**Necab1 (N-terminal EF-hand calcium-binding protein 1), Rattus norvegicus [Q9ESB5]**

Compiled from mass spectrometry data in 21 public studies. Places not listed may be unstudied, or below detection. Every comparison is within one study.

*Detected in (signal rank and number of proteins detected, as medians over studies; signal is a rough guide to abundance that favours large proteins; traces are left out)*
* medial prefrontal cortex: no. 1200 of 4500 (1 study)
* visual cortex: no. 900 of 1900 (1 study)
* hippocampus: no. 2000 of 5200 (6 studies, 1600 to 2400)
* brain: no. 1700 of 3300 (6 studies, 1200 to 1900)
* spinal cord: no. 2300 of 6000 (2 studies, 1900 to 2800)
* neocortex: no. 1900 of 3300 (1 study)
* frontal cortex: no. 2500 of 5800 (2 studies, 2000 to 3100)
* medial amygdala: no. 2400 of 4500 (1 study)
* lateral septum: no. 2600 of 3800 (1 study)
* trigeminal ganglion: no. 3300 of 4800 (1 study)